CDC73 (Parafibromin), Homo sapiens [Q6P1J9] (entries 1 to 241 of 725)

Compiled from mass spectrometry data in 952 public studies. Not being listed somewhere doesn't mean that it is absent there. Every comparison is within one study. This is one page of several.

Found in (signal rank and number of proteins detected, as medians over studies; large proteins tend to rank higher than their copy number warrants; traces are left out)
embryoid bodies [#320 of 7200 (1 study)]
K029A cells [#480 of 6600 (1 study)]
cervical squamous cell carcinoma cells [#530 of 6300 (1 study)]
osteosarcoma cells [#610 of 7100 (1 study)]
Flp-In T-REx 293 cells [#660 of 8300 (1 study)]
KM12L4a cells [#590 of 5600 (1 study)]
T-ALL cells [#700 of 7500 (1 study)]
small airway [#450 of 2600 (1 study)]
LM2 cells [#770 of 7400 (1 study)]
CD8+ CAR-T cells [#720 of 6400 (1 study)]
giant cell tumor of bone cells [#800 of 7000 (1 study)]
TIG-3 cells [#790 of 6700 (1 study)]
bone marrow plasma cells [#780 of 5900 (1 study)]
1BR3-hTERT cells [#880 of 7400 (1 study)]
HaCaT cells (Homo sapiens with Human alphaherpesvirus 1) [#780 of 5800 (1 study)]
fibroblasts (Homo sapiens with Human betaherpesvirus 5) [#860 of 6900 (1 study)]
prostate cancer cells [#950 of 8400 (2 studies, 570 to 1300)]
HLE-B3 cells [#710 of 4600 (1 study)]
293T cells (Homo sapiens with Severe acute respiratory syndrome coronavirus 2) [#930 of 7600 (1 study)]
DKFZ-BT66 cells [#810 of 5700 (1 study)]
SNU-C5 cells (Homo sapiens with Escherichia coli) [#1000 of 9100 (1 study)]
MD55A3 cells [#970 of 7700 (1 study)]
iPSC-derived neuronal cells [#990 of 7600 (1 study)]
OVCAR-8 cells [#900 of 6300 (2 studies, 550 to 1300)]
lymphoma cell lines [#1100 of 9100 (1 study)]
SNU-C5 cells [#1000 of 8000 (1 study)]
OCI-Ly1 cells [#1000 of 7900 (1 study)]
LNCaP AI cells [#960 of 6700 (1 study)]
RC-K8 cells [#1000 of 7800 (1 study)]
CuFi-5 cells [#730 of 3700 (1 study)]
embryonic stem cells [#1000 of 7100 (6 studies, 840 to 2000)]
A549 cells (Homo sapiens with Simian adenovirus Y25 with Severe acute respiratory syndrome coronavirus 2) [#990 of 6400 (1 study)]
iPSC-derived cardioids [#840 of 4600 (1 study)]
SK-MEL-147 cells [#1100 of 8000 (1 study)]
GP2d cells [#980 of 6200 (1 study)]
BT-549 cells [#960 of 5900 (4 studies, 410 to 1400)]
MEL202 R625G-DEG cells [#1100 of 7900 (1 study)]
N/TERT-1 keratinocytes [#1100 of 6900 (1 study)]
CHME3 cells [#790 of 3800 (1 study)]
foreskin fibroblasts [#1100 of 7200 (1 study)]
fibroblasts (Homo sapiens with Murine respirovirus) [#1100 of 7300 (1 study)]
MOLT-4 cells [#980 of 5600 (2 studies, 950 to 1000)]
A549-hACE2 cells [#1100 of 6700 (1 study)]
A549-hACE2 cells (Homo sapiens with Severe acute respiratory syndrome coronavirus 2) [#1100 of 6700 (1 study)]
DU145 cells [#1000 of 6200 (2 studies, 500 to 1600)]
NCI-H1568 cells [#1100 of 7200 (1 study)]
KYSE-270 cells [#1200 of 8300 (1 study)]
GSC456 glioblastoma stem cells [#1100 of 7000 (1 study)]
Mast97 cells [#1300 of 8700 (1 study)]
A2780 cells [#1100 of 6100 (4 studies, 720 to 1100)]
OECM-1 cells [#1100 of 6700 (1 study)]
A549 cells (Homo sapiens with Human adenovirus C serotype 5) [#1000 of 5600 (1 study)]
Huh7 cells (Homo sapiens with MERS coronavirus) [#1200 of 6900 (1 study)]
neural stem cells [#1300 of 8400 (2 studies, 1200 to 1400)]
cultured cancer cells [#1300 of 8300 (1 study)]
OE33 cells [#980 of 4600 (2 studies, 560 to 1400)]
testis [#1100 of 5700 (1 study)]
ovarian clear cell carcinoma cells [#1100 of 6100 (1 study)]
SEM cells [#1300 of 8100 (1 study)]
SCC13 cells [#960 of 4400 (1 study)]
intestinal organoid monolayers (Homo sapiens with microbial community) [#1200 of 6300 (1 study)]
iPSC-derived neural cells [#1300 of 8300 (1 study)]
RPMI-8226 cells [#1200 of 6200 (2 studies, 680 to 1600)]
SKM-1 cells [#1100 of 6000 (1 study)]
tumor [#1200 of 6200 (1 study)]
low-grade serous ovarian cancer cells [#860 of 3400 (1 study)]
SU.86.86 cells [#1300 of 7900 (1 study)]
MAST109 cells [#1400 of 8700 (1 study)]
NALM-6 cells [#1400 of 8100 (1 study)]
OCI-AML2 cells [#1100 of 5200 (2 studies, 970 to 1200)]
Ewing sarcoma xenograft tumors (Homo sapiens with Mus musculus) [#1100 of 5600 (1 study)]
HEL92.1.7 cells [#1200 of 5800 (1 study)]
Merkel cell carcinoma xenograft tumor (Homo sapiens with Mus musculus) [#1600 of 11000 (1 study)]
iPS cells [#880 of 3400 (5 studies, 730 to 1500)]
SK-N-BE(2) cells [#1200 of 6600 (2 studies, 1200 to 1300)]
PSN1 cells [#1500 of 8900 (1 study)]
1321N1 cells [#1600 of 11000 (1 study)]
NB1 cells [#1400 of 8300 (2 studies, 880 to 2000)]
293T cells [#1100 of 5400 (2 studies, 950 to 1300)]
stem cell-derived cerebral organoids [#1200 of 5600 (1 study)]
neural progenitor cells [#1300 of 7300 (3 studies, 1100 to 1600)]
Huh7 cells (Homo sapiens with Severe acute respiratory syndrome coronavirus 2) [#1200 of 5900 (2 studies, 1000 to 1400)]
ventricular zone [#800 of 2600 (1 study)]
fibroblasts [#1400 of 7300 (3 studies, 1100 to 1400)]
AC16 cells (Homo sapiens with Severe acute respiratory syndrome coronavirus 2) [#1100 of 4400 (1 study)]
D283 Med cells [#1600 of 9600 (1 study)]
Huh7 cells (Homo sapiens with SARS coronavirus) [#1300 of 6500 (1 study)]
cancer cell lines [#1300 of 6900 (2 studies, 760 to 1900)]
MM6 cells [#1200 of 5900 (1 study)]
DKFZ-BT40 cells [#1200 of 5600 (1 study)]
KCNR cells [#1500 of 8700 (1 study)]
TEX cells [#1300 of 6800 (1 study)]
induced pluripotent stem cells [#1400 of 7300 (18 studies, middle half 1100 to 1700)]
KM12 cells [#1200 of 5500 (2 studies)]
HL-60 cells [#1200 of 5500 (4 studies, 660 to 2100)]
HMC3 cells [#1500 of 8100 (2 studies, 1100 to 1900)]
KG-1 cells [#1300 of 6000 (1 study)]
RKO cells [#1200 of 5200 (9 studies, middle half 950 to 1500)]
RS4;11 cells [#1300 of 5800 (1 study)]
osteoblasts [#1400 of 7100 (1 study)]
CHP-212 cells [#740 of 1900 (1 study)]
NT2-D1 cells [#1200 of 4800 (1 study)]
SaOS-2 cells [#1400 of 7000 (1 study)]
intrahepatic cholangiocarcinoma cell lines [#880 of 2700 (1 study)]
JJN-3 cells [#1600 of 8400 (1 study)]
acute myeloid leukemia cells [#1100 of 4300 (1 study)]
JeKo-1 cells [#1300 of 5500 (1 study)]
SET-2 cells [#1300 of 5900 (1 study)]
tumor pericytes [#1300 of 5600 (1 study)]
VM-Cub-1 cells [#850 of 2400 (1 study)]
LS180 cells [#1800 of 11000 (1 study)]
SKOV3-IP1 cells [#1400 of 6300 (1 study)]
SIG-M5 cells [#1300 of 5800 (1 study)]
SK-N-BE(2) cells (Homo sapiens with Human alphaherpesvirus 3) [#1300 of 5600 (1 study)]
A549-ACE2 cells [#1300 of 5700 (3 studies, 580 to 2500)]
mammary xenograft tumor (Homo sapiens with Mus musculus) [#1600 of 8100 (1 study)]
BT-20 cells [#1400 of 6000 (2 studies, 940 to 1800)]
RMG-1 cells [#900 of 2500 (1 study)]
Jurkat cells [#1400 of 6200 (17 studies, middle half 1300 to 1900)]
VL-17A cells [#1400 of 6100 (1 study)]
pancreatic cancer cells [#1400 of 6300 (3 studies, 500 to 2800)]
HFFF2 cells (Homo sapiens with Human betaherpesvirus 5) [#1500 of 6800 (1 study)]
trophectoderm-like cells [#1700 of 8600 (1 study)]
hTERT RPE-1 cells [#1600 of 7800 (2 studies, 1500 to 1700)]
U1 cells (Homo sapiens with Human immunodeficiency virus 1) [#1500 of 6400 (1 study)]
SK-MEL-28 cells [#1500 of 7000 (2 studies, 1400 to 1700)]
iPSC-derived podocytes [#1100 of 3400 (1 study)]
A549-ACE2 cells (Homo sapiens with Severe acute respiratory syndrome coronavirus 2) [#1400 of 5700 (3 studies, 820 to 2800)]
451Lu cells [#1200 of 4000 (1 study)]
UT-7 cells [#1400 of 5900 (1 study)]
HEK293 Flp-In cells [#1700 of 8400 (1 study)]
RD cells (Homo sapiens with Enterovirus A71) [#960 of 2600 (1 study)]
TT cells [#1700 of 8100 (1 study)]
UM-UC-3 cells [#1200 of 4100 (2 studies, 1000 to 1400)]
CD4+ T cells [#1700 of 7700 (2 studies, 1300 to 2000)]
bladder cancer cell lines [#1300 of 4900 (1 study)]
SF188 cells [#1000 of 2800 (1 study)]
LN-229 cells [#1000 of 2900 (1 study)]
Flp-In 293 cells [#1700 of 7700 (1 study)]
BLM cells [#1700 of 7700 (1 study)]
THP-1 macrophages (Homo sapiens with Vaccinia virus) [#1600 of 7200 (1 study)]
dermal microvascular endothelial cells [#1600 of 6700 (2 studies, 1100 to 2100)]
KMS-34 cells [#1300 of 4700 (1 study)]
HaCaT cells [#1500 of 5800 (5 studies, 770 to 2300)]
KG-1a cells [#1500 of 6000 (1 study)]
Caco-2 cells [#1400 of 5200 (5 studies, 960 to 2300)]
Mono-Mac-6 cells [#1500 of 6000 (1 study)]
MCF7-TR cells [#700 of 1300 (1 study)]
EOL-1 cells [#1500 of 5900 (1 study)]
KBM-7 cells [#1700 of 7500 (1 study)]
bone marrow mesenchymal stem cells [#1500 of 5500 (2 studies, 970 to 2000)]
iPSC-derived cardiac cells [#1600 of 6800 (1 study)]
SW620 cells [#1600 of 6500 (5 studies, 460 to 2200)]
HD-MB03 cells [#1300 of 4300 (2 studies, 800 to 1800)]
HEK293T cells [#1500 of 5400 (44 studies, middle half 1100 to 1900)]
skin tumor [#1600 of 6500 (1 study)]
HT-1080 cells [#1600 of 6600 (4 studies, 1300 to 2700)]
lung adenocarcinoma cells [#1700 of 7100 (2 studies, 430 to 2900)]
EGI-1 cells [#1500 of 5800 (1 study)]
Kasumi-1 cells [#1300 of 4500 (3 studies, 1200 to 1700)]
WM239A cells [#1700 of 7200 (1 study)]
HEL cells [#1500 of 5500 (1 study)]
AC16 cells [#1600 of 6500 (2 studies, 1300 to 1900)]
leukemic stem/progenitor cells [#1800 of 7800 (1 study)]
Burkitt lymphoma tumor [#1400 of 4900 (1 study)]
K562 cells [#1600 of 6000 (22 studies, middle half 1400 to 2000)]
RD cells [#1800 of 7700 (2 studies, 1700 to 1800)]
SW480 cells [#1700 of 6900 (7 studies, 1200 to 2400)]
iPSC-derived endothelial cells [#1700 of 6700 (1 study)]
SH-SY5Y cells [#1800 of 7500 (12 studies, middle half 1200 to 2100)]
A673 cells [#1600 of 5900 (2 studies, 1500 to 1600)]
medulloblastoma tumor [#1900 of 8300 (1 study)]
bone marrow stromal stem cells [#1200 of 3700 (1 study)]
HEK293 cells [#1600 of 6000 (46 studies, middle half 1300 to 1800)]
JHOC-5 cells [#1700 of 6900 (2 studies, 1400 to 2000)]
Hep3B2.1-7 cells [#1700 of 6600 (1 study)]
AML blasts [#1600 of 5800 (2 studies, 1100 to 2000)]
medulloblastoma [#1800 of 7700 (2 studies)]
WaGa cells (Homo sapiens with Merkel cell polyomavirus) [#1300 of 4200 (1 study)]
HCT116 cells [#1600 of 5700 (29 studies, middle half 1200 to 1900)]
MDA-MB-435 cells [#940 of 2000 (1 study)]
NCI-H1975 cells [#1900 of 7900 (1 study)]
OCI-AML3 cells [#1400 of 4300 (3 studies, 1000 to 2500)]
QBI-293 cells [#1700 of 7000 (1 study)]
MV4-11 cells [#1700 of 6300 (6 studies, 1200 to 2700)]
cultured breast cell line [#1700 of 6900 (1 study)]
SD-1 cells [#1600 of 5700 (1 study)]
hCMEC/D3 cells [#1600 of 5500 (2 studies, 1100 to 2000)]
22Rv1 cells [#1500 of 5100 (9 studies, middle half 1200 to 1800)]
OCI-AML5 cells [#1600 of 5900 (1 study)]
HFFF-TERT fibroblasts (Homo sapiens with human cytomegalovirus) [#1600 of 5800 (1 study)]
T-REx-293 cells [#1800 of 7100 (2 studies, 1700 to 1800)]
Hs 578T cells [#1600 of 5600 (2 studies, 1000 to 2200)]
HT-29 cells [#1800 of 7100 (6 studies, 480 to 2300)]
gastric cancer cell lines [#1800 of 7500 (1 study)]
MOLM-13 cells [#1600 of 5800 (3 studies, 1600 to 2000)]
T24 cells [#1400 of 4400 (4 studies, 510 to 1700)]
Calu-3 cells (Homo sapiens with Severe acute respiratory syndrome coronavirus 2) [#1800 of 7400 (4 studies, 1300 to 2800)]
Huh1 cells [#1600 of 5900 (2 studies, 1200 to 2100)]
peripheral blood AML blasts [#1600 of 5500 (1 study)]
KM12SM cells [#1800 of 6700 (1 study)]
astrocytes (Homo sapiens with Human immunodeficiency virus 1 with Severe acute respiratory syndrome coronavirus 2) [#1600 of 5600 (1 study)]
OMM2.3 cells [#1200 of 3300 (1 study)]
T47D cells [#1500 of 4800 (7 studies, 940 to 2100)]
cortical plate [#1100 of 2600 (1 study)]
luminal progenitor cells [#1700 of 5800 (1 study)]
MCF-7 cells [#1500 of 4800 (28 studies, middle half 1300 to 2000)]
AGS cells [#1600 of 5300 (3 studies, 1300 to 1800)]
HFFF2 cells [#1800 of 6700 (1 study)]
valve interstitial cells [#1900 of 7600 (1 study)]
A431 cells [#1900 of 7900 (3 studies, 1800 to 2500)]
IMR-32 cells [#1200 of 3200 (1 study)]
CD34+ hematopoietic stem/progenitor cells [#1800 of 7000 (1 study)]
mesangial cells [#1800 of 6800 (1 study)]
MDA-MB-231 cells [#1500 of 4900 (29 studies, middle half 1200 to 2000)]
NCI-H929 cells [#2000 of 8500 (1 study)]
A375 cells [#1700 of 6000 (13 studies, middle half 1400 to 2200)]
U937 cells [#1600 of 5400 (6 studies, 1100 to 2300)]
lung tumor [#1800 of 6800 (2 studies, 1700 to 2000)]
LM3 cells [#1600 of 5300 (1 study)]
Huh7 cells [#1900 of 7300 (10 studies, middle half 1600 to 2400)]
peripheral blood leukemia cells [#1700 of 5600 (3 studies, 1500 to 1800)]
mobilized peripheral blood CD34+ cells [#2000 of 8300 (1 study)]
VCaP cells [#1800 of 6300 (2 studies)]
OV81.2 cells [#1900 of 7200 (1 study)]
HAP1 cells [#1900 of 7000 (12 studies, middle half 1300 to 2300)]
HFFF-TERT fibroblasts (Homo sapiens with Vaccinia virus) [#1900 of 6900 (2 studies, 1700 to 2000)]
HFFF-TERT fibroblasts [#1900 of 6900 (2 studies, 1600 to 2100)]
neuroblastoma cells [#1400 of 3800 (1 study)]
MFM223 and MDA-MB-231 cells [#1900 of 6900 (1 study)]
AML cells [#1700 of 5800 (4 studies, 1200 to 1900)]
PL-21 cells [#1700 of 5700 (1 study)]
ML-2 cells [#1700 of 5800 (1 study)]
RT-112 cells [#1200 of 2600 (2 studies, 600 to 1700)]
HFFF-TERT fibroblasts (Homo sapiens with Human betaherpesvirus 5) [#1900 of 7000 (2 studies, 1500 to 2300)]
mesenchymal stem cells [#1900 of 6900 (2 studies, 1300 to 2500)]
A549 cells [#1900 of 6400 (25 studies, middle half 1200 to 2300)]
Ramos cells [#1600 of 4500 (5 studies, 1300 to 3100)]
HBLAK cells [#1100 of 2400 (1 study)]
Caco-2 cells (Homo sapiens with Severe acute respiratory syndrome coronavirus 2) [#1700 of 5100 (4 studies, 1000 to 2200)]
ME-1 cells [#1800 of 5800 (1 study)]